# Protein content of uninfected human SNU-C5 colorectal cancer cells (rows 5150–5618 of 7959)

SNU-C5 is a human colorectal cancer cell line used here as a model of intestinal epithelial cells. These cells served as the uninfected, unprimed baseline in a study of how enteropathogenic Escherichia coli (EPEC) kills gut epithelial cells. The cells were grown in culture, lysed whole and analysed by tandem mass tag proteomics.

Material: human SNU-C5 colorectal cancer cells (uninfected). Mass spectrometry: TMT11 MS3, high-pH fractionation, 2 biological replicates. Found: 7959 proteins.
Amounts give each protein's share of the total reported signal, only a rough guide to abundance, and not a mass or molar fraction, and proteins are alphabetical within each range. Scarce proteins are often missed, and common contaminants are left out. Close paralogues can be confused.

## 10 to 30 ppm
AAMDC; ABHD6; ABL2; ACP2; AGAP1; AGGF1; AGO3; AGPAT2; AKAP10; AKAP11; ALDH1A2; ALKBH5; AMFR; ANKRD52; ANXA8L1; AP4E1; APOE; APPL2; ARB2A; ARHGAP11A; ARHGAP32.
ARHGEF28; ARMH3; ASAP1; ATG101; ATG2A; ATP1A3; ATXN7L3B; AVEN; B3GALT6; B3GNT2; BACH1; BAG5; BDH2; BHLHE40; BLOC1S2; BLOC1S6; BRD3; BSPRY; C1GALT1; C1GALT1C1; C2orf69.
C5orf22; CAMK2G; CAMLG; CASP8AP2; CBR3; CCDC71L; CCNDBP1; CCNL1; CD274; CDC34; CDC37L1; CDC42EP2; CDK11B; CDK16; CDKN2AIPNL; CDR2; CEBPB; CENPM; CEP170B; CEP290; CEP78.
CHD6; CHD7; CHD9; CHID1; CHPF; CHRAC1; CIAO2A; CIAO2B; CLDN3; CLIC3; CLYBL; CNNM3; CNOT6L; CNOT8; COMMD1; COMMD5; COQ7; COQ8B; CORO2A; COX18; CROCC2.
CRTC2; CTBS; DAB2IP; DCTN5; DENND4A; DESI1; DESI2; DGAT1; DHX33; DMAC2; DMXL2; DOP1B; DPAGT1; DPH2; DSC2; DYM; DYNLT3; EEF1AKMT4; EHD3; ELF1; ELF2.
ENDOG; ENGASE; EPG5; EPN1; ERBIN; ESPL1; ESRP1; ETS1; EXTL2; EXTL3; EYA3; FAM210A; FAM76A; FBXL17; FBXO11; FCF1; FOSL2; FOXA1; FOXJ2; FOXO3; FRMD6.
FTL; GCAT; GDAP1; GEMIN8; GGA3; GLCE; GPATCH11; GPCPD1; GPN3; GPR89B; GPS2; GSE1; GSTZ1; GTF2A2; GUF1; H2AC21; H6PD; HDAC4; HDAC6; HELZ; HLA-A.
HLA-C; HLA-E; HMGXB4; HOXA11; HPS6; HSDL1; IAH1; ICE2; ID1; IFITM3; IFNGR1; IFRD1; IFT46; IKBKB; IL17RA; ING5; INO80; INTS5; IRF2; JADE2; KANK1.
KANK2; KCTD14; KDM5C; KHNYN; KIAA1191; KLC4; KLHL9; KMT2D; KRAS; LACTB; LAGE3; LAMA5; LAMTOR3; LATS1; LCN2; LENG9; LIF; LLPH; LMBRD1; LONP2; LPGAT1.
LRRC20; LRRFIP2; LSM5; LY75; MAD2L2; MAFK; MAP4K3; MAPK12; MARCHF6; MARVELD1; MBLAC2; MBNL2; MCRS1; MDP1; MEA1; MED11; MED13L; MED25; MED30; MED7; MED9.
MEF2D; MEN1; MGLL; MIB1; MID1IP1; MINPP1; MIS18BP1; MLLT1; MND1; MORC4; MRPL18; MRPL23; MRPL42; MRS2; MT1E; MT2A; MTARC2; MTFP1; MTHFSD; MTMR12; MTMR2.
MTO1; MUC13; MYADM; MYH16; MYO5C; MZT1; NAA40; NAF1; NAPRT; NBEAL2; NBR1; NCK2; NDUFA11; NET1; NFKBIL1; NGEF; NHLRC3; NHSL1; NMNAT1; NMT2; NOP10.
NOTCH1; NR2C2AP; NRBF2; NRM; NRP1; NSUN6; NUDT22; OSBP2; OSGEPL1; OTUD5; OTULINL; OXR1; PAN3; PANX1; PATZ1; PCDH1; PCGF6; PCTP; PDF; PEDS1; PEX12.
PHC3; PHF8; PHKB; PI4KA; PIAS2; PIBF1; PICK1; PIGO; PIK3CA; PIK3CB; PIK3R2; PIKFYVE; PIP4K2B; PIP5K1A; PKP4; PLA2G12A; PLA2G4A; PLAUR; PLCG2; PLEKHA2; PLPP2.
PLSCR1; POGLUT2; POLK; POLR2M; PPIP5K1; PPP1R14B; PPP1R21; PPP2CB; PPP3CB; PPTC7; PRKAR1B; PRKCE; PTAR1; PTBP2; PTPN3; PXMP4; QSOX1; R3HDM1; RAB11B; RAB12; RAB19.
RAB29; RAB33B; RALYL; RANGRF; RC3H1; RCE1; RCOR3; REEP3; RETREG3; RFX1; RGPD5; RIC8B; RIPOR1; RNASEH2C; RNF149; RPP25L; RXRA; RYBP; SAPCD2; SASS6; SATB2.
SCAI; SCD; SCLY; SDHAF2; SDSL; SELENOS; SEPTIN3; SERF2; SFT2D3; SGTB; SH2D3A; SH3YL1; SHROOM1; SIRT3; SIRT6; SIX4; SKA1; SKA2; SKIC2; SKP2; SLC20A2.
SLC25A4; SLC31A1; SLC35E1; SLC4A11; SMAGP; SMARCA1; SNAPC4; SNCG; SNTB1; SNX7; SP140L; SP2; SPPL2A; SPRYD3; SREK1IP1; SRGAP1; SSBP4; ST3GAL4; ST7; STARD13; STARD7.
STAT2; STK11IP; SVIP; SYNE3; SYVN1; TAF8; TAF9; TAF9B; TAOK3; TARBP2; TCF3; TCIRG1; TERF1; TFAP2A; TFDP1; THAP11; TJP3; TLE3; TLR3; TMEM102; TMEM115.
TMEM128; TMEM161A; TMEM161B; TMEM185B; TMEM223; TMEM259; TMX4; TOR3A; TP73; TRAF4; TRAPPC10; TRIM3; TRIM65; TRMT13; TSC1; TSEN34; TSEN54; TSPAN15; TSR2; TSR3; TTC12.
TTC13; TTC17; TTC33; TTC39A; TUBGCP5; TUBGCP6; TYSND1; TYW5; UBAP1; UBE2A; UBE2L6; UBL7; UQCC6; USE1; USF2; USP25; USP28; USP42; UTP23; UVSSA; UXS1.
VAV3; VHL; WDR45; WDR62; WDR76; WEE1; XPA; YEATS2; YIPF5; ZBTB21; ZCCHC9; ZCRB1; ZFAND6; ZFP42; ZNF106; ZNF121; ZNF14; ZNF143; ZNF180; ZNF277; ZNF280C.
ZNF280D; ZNF428; ZNF649; ZNF740; ZNF773; ZNHIT2; ZYG11B.